**Rpl36 – Large ribosomal subunit protein eL36, Mus musculus (entries 1 to 219 of 439)**

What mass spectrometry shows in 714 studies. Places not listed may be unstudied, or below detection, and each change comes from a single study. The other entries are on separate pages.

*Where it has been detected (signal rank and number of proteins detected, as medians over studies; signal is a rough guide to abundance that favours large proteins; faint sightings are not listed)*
- small cell lung cancer cells: no. 29 of 5700 (1 study)
- peritoneal macrophages: no. 91 of 6800 (1 study)
- liver-recruited macrophages: no. 80 of 4600 (1 study)
- primary neurons: no. 130 of 9200 (1 study)
- Paneth cells (Mus musculus with Salmonella enterica): no. 93 of 4600 (1 study)
- Paneth cells: no. 95 of 4600 (1 study)
- BMA3.1A7 cells: no. 120 of 5500 (1 study)
- CGR8 cells: no. 130 of 6000 (1 study)
- C2C12 cells: no. 130 of 6100 (2 studies, 100 to 160)
- cardiac outflow tract: no. 150 of 6200 (1 study)
- J774A.1 cells: no. 110 of 3200 (2 studies, 33 to 190)
- prostate: no. 110 of 3100 (2 studies)
- bone marrow inflammatory monocytes: no. 170 of 6700 (1 study)
- J774A.1 cells (Mus musculus with Mycobacterium smegmatis): no. 44 of 430 (1 study)
- splenic red pulp macrophages: no. 170 of 6400 (1 study)
- MEF cells: no. 150 of 5100 (1 study)
- cancer-associated fibroblasts: no. 170 of 5500 (1 study)
- Hepa 1-6 cells: no. 180 of 6100 (2 studies, 120 to 240)
- cultured microglia: no. 200 of 7000 (1 study)
- BV-2 cells: no. 200 of 6000 (5 studies, 120 to 700)
- gonadal white adipocytes: no. 230 of 7600 (1 study)
- neuroblastoma tumor: no. 240 of 8200 (2 studies, 170 to 310)
- hepatoma cells: no. 250 of 8600 (1 study)
- γδT17 cells: no. 220 of 6100 (1 study)
- mIMCD-3 cells: no. 200 of 5100 (2 studies, 54 to 350)
- intestinal epithelial cells: no. 260 of 7300 (1 study)
- Neuro-2a cells: no. 230 of 5200 (4 studies, 180 to 1900)
- IMG microglial cells: no. 280 of 7700 (2 studies, 230 to 330)
- head: no. 240 of 5800 (1 study)
- pancreas: no. 210 of 4000 (4 studies, 140 to 420)
- Hoxb8-derived macrophages: no. 240 of 5100 (2 studies, 94 to 380)
- embryonic fibroblasts: no. 250 of 5500 (25 studies, middle half 170 to 560)
- small intestine: no. 270 of 6000 (2 studies, 170 to 370)
- Pfa1 embryonic fibroblasts: no. 160 of 1900 (1 study)
- stomach: no. 330 of 7700 (3 studies, 240 to 430)
- Hoxb8 progenitor cells: no. 260 of 4800 (1 study)
- pluripotent stem cells: no. 320 of 7000 (1 study)
- gastruloids: no. 280 of 5000 (1 study)
- lung adenocarcinoma cells: no. 300 of 5500 (1 study)
- CD8+ T cells: no. 330 of 6500 (15 studies, middle half 200 to 420)
- lineage-negative bone marrow cells: no. 260 of 4000 (1 study)
- mast cells: no. 330 of 6600 (1 study)
- CD4+ T cells: no. 320 of 6100 (9 studies, middle half 290 to 930)
- immortalized bone marrow-derived macrophages: no. 280 of 4400 (5 studies, 180 to 390)
- pancreatic cancer cells: no. 350 of 7100 (1 study)
- intestinal crypts: no. 270 of 4100 (1 study)
- neocortex: no. 320 of 5100 (1 study)
- Pfa1 cells: no. 280 of 4100 (1 study)
- C2C12 myotubes: no. 320 of 5400 (2 studies, 300 to 350)
- spleen: no. 360 of 6600 (11 studies, middle half 230 to 1200)
- AML12 cells: no. 300 of 4100 (3 studies, 210 to 340)
- kidney medullary cells: no. 310 of 4200 (1 study)
- jejunum: no. 360 of 5400 (3 studies, 120 to 1100)
- kidney glomerulus: no. 480 of 8800 (1 study)
- RAW264.7 cells: no. 360 of 4900 (5 studies, 150 to 1700)
- bone marrow-derived macrophages (Mus musculus with Mycobacterium avium): no. 240 of 2100 (1 study)
- embryonic stem cells: no. 360 of 4900 (26 studies, middle half 150 to 530)
- paw skin: no. 440 of 6900 (2 studies, 370 to 520)
- macrophages: no. 410 of 5500 (2 studies, 240 to 570)
- blood progenitor cells: no. 520 of 8300 (1 study)
- neural progenitor cells: no. 390 of 4600 (2 studies, 84 to 700)
- activated B cells: no. 510 of 7800 (2 studies, 380 to 640)
- MIN6 cells: no. 440 of 5600 (2 studies, 210 to 680)
- mammary tumor cells: no. 320 of 2800 (2 studies, 230 to 410)
- bEnd.3 cells: no. 470 of 5300 (2 studies, 320 to 630)
- thymus: no. 580 of 7800 (3 studies, 85 to 590)
- large intestine: no. 560 of 7300 (1 study)
- embryo: no. 480 of 5400 (2 studies, 200 to 770)
- retinal progenitor cells: no. 450 of 4700 (1 study)
- GT1-7 cells: no. 400 of 3700 (1 study)
- RIL-175 cells: no. 290 of 1900 (1 study)
- peritoneal exudate cells: no. 460 of 4700 (1 study)
- intestine: no. 610 of 7600 (3 studies, 290 to 1700)
- Ba/F3 cells: no. 490 of 4900 (3 studies, 420 to 630)
- T-cell blasts: no. 450 of 4100 (1 study)
- natural killer cells: no. 480 of 4600 (2 studies, 19 to 940)
- NIH-3T3 cells: no. 460 of 4100 (10 studies, middle half 290 to 670)
- leukemia stem cells: no. 570 of 6100 (2 studies, 120 to 1000)
- small intestine epithelium: no. 480 of 4200 (2 studies, 430 to 520)
- adipose tissue: no. 600 of 6500 (1 study)
- NCU10K cells: no. 450 of 3600 (1 study)
- bone marrow: no. 390 of 2600 (5 studies, 150 to 1300)
- naive CD8+ T cells: no. 520 of 4700 (2 studies, 460 to 580)
- pancreatic epithelial cells: no. 560 of 5400 (1 study)
- marginal zone B cells: no. 550 of 4900 (1 study)
- fetal liver HSPCs: no. 480 of 3800 (1 study)
- splenic marginal zone B cells: no. 550 of 4900 (1 study)
- primary myoblasts: no. 560 of 5000 (2 studies, 290 to 820)
- preosteoclasts: no. 590 of 5600 (1 study)
- thoracic aorta: no. 720 of 7900 (1 study)
- T cells: no. 640 of 6100 (3 studies, 210 to 1400)
- preCFU-E bone marrow progenitors: no. 540 of 4400 (1 study)
- cytotoxic T cells: no. 660 of 6600 (5 studies, 500 to 930)
- ileum: no. 510 of 3600 (2 studies, 360 to 650)
- dorsal root ganglion: no. 750 of 7900 (3 studies, 550 to 3200)
- LM3 cells: no. 650 of 5800 (1 study)
- cortical neurons: no. 620 of 5200 (8 studies, middle half 420 to 1700)
- neural stem cells: no. 550 of 4000 (3 studies, 110 to 1000)
- lung: no. 650 of 5700 (15 studies, middle half 530 to 1600)
- hematopoietic progenitor cells: no. 710 of 6600 (1 study)
- reticulocytes: no. 400 of 2000 (1 study)
- microglia: no. 700 of 6000 (9 studies, middle half 310 to 2200)
- MPC3 cells: no. 460 of 2500 (1 study)
- Renca cells: no. 280 of 920 (1 study)
- colon: no. 560 of 3700 (10 studies, middle half 300 to 930)
- intestinal organoids: no. 670 of 5300 (2 studies, 520 to 820)
- CT26 cells: no. 420 of 2100 (1 study)
- muscle-tendon junction: no. 540 of 3400 (1 study)
- left ventricle: no. 650 of 4900 (4 studies, 440 to 760)
- 3T3-L1 adipocytes: no. 510 of 3000 (1 study)
- kidney tubules: no. 740 of 6100 (2 studies, 700 to 790)
- ML-1 cells: no. 800 of 7000 (1 study)
- pancreatic islets: no. 740 of 5900 (5 studies, 290 to 1500)
- fibroblasts: no. 770 of 6400 (2 studies, 340 to 1200)
- skin: no. 500 of 2600 (4 studies, 160 to 1700)
- cortical GFP-negative cells: no. 660 of 4700 (1 study)
- colon (Mus musculus with Citrobacter rodentium): no. 670 of 4700 (1 study)
- back skin: no. 580 of 3600 (1 study)
- pre-B cells: no. 530 of 3000 (2 studies, 220 to 850)
- peritoneal mast cells: no. 680 of 4700 (1 study)
- tenocytes: no. 790 of 6200 (1 study)
- colonic mucus: no. 400 of 1500 (1 study)
- embryonic cerebral cortex: no. 810 of 6200 (2 studies, 660 to 950)
- activated splenocytes: no. 750 of 5000 (1 study)
- preMegE bone marrow progenitors: no. 690 of 4200 (1 study)
- cerebellum: no. 810 of 5700 (8 studies, middle half 720 to 1000)
- right atrium: no. 800 of 5500 (2 studies, 320 to 1300)
- tibialis anterior muscle: no. 530 of 2400 (2 studies, 320 to 740)
- distal colon: no. 840 of 6000 (1 study)
- right ventricle: no. 750 of 4800 (4 studies, 420 to 1400)
- glomerulus: no. 710 of 4200 (3 studies, 140 to 980)
- bone marrow-derived macrophages: no. 780 of 5100 (11 studies, middle half 380 to 1500)
- blastocyst: no. 720 of 4300 (4 studies, 410 to 1300)
- lens: no. 620 of 3100 (2 studies, 590 to 640)
- spleen B cells: no. 860 of 5900 (2 studies, 520 to 1200)
- cecal submucosal edema: no. 510 of 2100 (1 study)
- midbrain: no. 800 of 5100 (1 study)
- left atrium: no. 820 of 5300 (2 studies, 310 to 1300)
- iKras PDAC cells: no. 810 of 5100 (1 study)
- proximal colon: no. 880 of 5900 (1 study)
- immortalized macrophages: no. 670 of 3400 (2 studies, 350 to 980)
- spinal cord macrophages: no. 1000 of 8400 (1 study)
- forebrain excitatory neurons: no. 780 of 4700 (1 study)
- skeletal muscle: no. 700 of 3600 (13 studies, middle half 530 to 1100)
- liver: no. 810 of 4800 (78 studies, middle half 530 to 1300)
- MutuDC cells: no. 930 of 6400 (1 study)
- induced regulatory T cells: no. 720 of 3800 (1 study)
- Th17 cells: no. 790 of 4600 (2 studies, 710 to 880)
- forepaw: no. 700 of 3500 (1 study)
- spermatogonia: no. 930 of 5900 (2 studies, 730 to 1100)
- EpH4 cells: no. 510 of 1800 (1 study)
- mesangial cells: no. 720 of 3500 (1 study)
- LSK hematopoietic stem and progenitor cells: no. 480 of 1500 (1 study)
- glomerular endothelial cells: no. 780 of 4000 (1 study)
- ovary: no. 1000 of 6900 (2 studies, 510 to 1500)
- Purkinje cells: no. 640 of 2600 (1 study)
- ileum (Mus musculus with Schistosoma mansoni): no. 410 of 1100 (1 study)
- LLC cells: no. 930 of 5500 (1 study)
- bone marrow pro/pre-B cells: no. 820 of 4200 (1 study)
- MII oocytes: no. 920 of 5200 (2 studies, 440 to 1400)
- podocytes: no. 750 of 3500 (1 study)
- olfactory bulb: no. 920 of 5200 (2 studies, 850 to 980)
- AML cells: no. 960 of 5600 (1 study)
- Y1 cells: no. 760 of 3400 (1 study)
- gonadal adipose tissue: no. 1100 of 6400 (1 study)
- spermatocytes: no. 1100 of 7000 (1 study)
- tail tendon: no. 650 of 2300 (1 study)
- naive CD4+ T cells: no. 850 of 3800 (2 studies, 830 to 860)
- cardiomyocytes: no. 860 of 3900 (2 studies, 830 to 890)
- brain endothelial cells: no. 910 of 4300 (5 studies, 880 to 3700)
- late 1-cell embryo: no. 1000 of 5200 (2 studies, 730 to 1300)
- lymph node T cells: no. 1200 of 7000 (1 study)
- kidney: no. 1000 of 5500 (20 studies, middle half 700 to 2000)
- soleus muscle: no. 970 of 4500 (6 studies, 840 to 1500)
- gastric epithelial cells: no. 950 of 4400 (1 study)
- lung tumor-derived cells: no. 610 of 1800 (1 study)
- extensor digitorum longus muscle: no. 850 of 3400 (2 studies, 830 to 880)
- brown adipose tissue: no. 1000 of 4700 (8 studies, middle half 750 to 1200)
- spleen T cells: no. 860 of 3300 (1 study)
- cecum: no. 960 of 4200 (1 study)
- oocytes: no. 790 of 2800 (4 studies, 480 to 1100)
- bone marrow-derived dendritic cells: no. 810 of 2900 (2 studies, 240 to 1400)
- KP-1 cells: no. 910 of 3600 (1 study)
- subcutaneous white adipose tissue: no. 1200 of 6100 (3 studies)
- kidney (Mus musculus with Mouse kidney parvovirus): no. 700 of 2100 (1 study)
- blood myeloid cells: no. 1200 of 6000 (1 study)
- gastrocnemius muscle: no. 870 of 3100 (6 studies, 320 to 1900)
- Hoxb8-derived neutrophils: no. 990 of 3900 (1 study)
- retina: no. 1100 of 4500 (12 studies, middle half 640 to 1300)
- bone marrow monocytes: no. 1000 of 4100 (1 study)
- primary hepatocytes: no. 1100 of 4900 (2 studies, 770 to 1500)
- hepatocytes: no. 1200 of 5300 (4 studies, 590 to 1600)
- orthotopic ovarian tumor: no. 510 of 930 (1 study)
- lung tumor: no. 1200 of 5000 (2 studies, 1100 to 1300)
- muscle stem cells: no. 1300 of 5900 (2 studies, 170 to 2500)
- neural retina: no. 1400 of 6200 (2 studies, 470 to 2300)
- hypothalamus: no. 1400 of 6300 (5 studies, 260 to 1700)
- testis: no. 1400 of 5900 (7 studies, 240 to 3700)
- pulmonary artery smooth muscle cells: no. 860 of 2200 (1 study)
- NSC-34 cells: no. 1400 of 6300 (1 study)
- RAW264.7 cells (Mus musculus with Streptococcus suis): no. 970 of 2800 (1 study)
- B16 cells: no. 1400 of 5600 (1 study)
- submandibular gland: no. 1100 of 3900 (1 study)
- late 2-cell embryo: no. 1400 of 5200 (2 studies, 1000 to 1700)
- saliva: no. 990 of 2700 (1 study)
- lens fiber cells: no. 910 of 2300 (1 study)
- N9 microglia: no. 1500 of 6300 (1 study)
- reprogrammed hepatocytes: no. 1200 of 3800 (1 study)
- circle of Willis: no. 1200 of 4000 (1 study)
- calvaria: no. 1300 of 4600 (1 study)
- muscle: no. 1100 of 3500 (1 study)
- type II pneumocytes: no. 770 of 1600 (1 study)
- flexor digitorum brevis muscle: no. 780 of 1700 (1 study)
- blood basophils: no. 1200 of 3700 (1 study)
- hippocampal neurons: no. 1700 of 7300 (2 studies, 590 to 2700)
- heart left ventricle: no. 1300 of 4600 (4 studies, 940 to 2500)
- epididymal white adipose tissue: no. 1400 of 4800 (5 studies, 950 to 2900)
- hippocampus: no. 1300 of 4400 (30 studies, middle half 950 to 1800)
- TtT/GF cells: no. 870 of 2000 (1 study)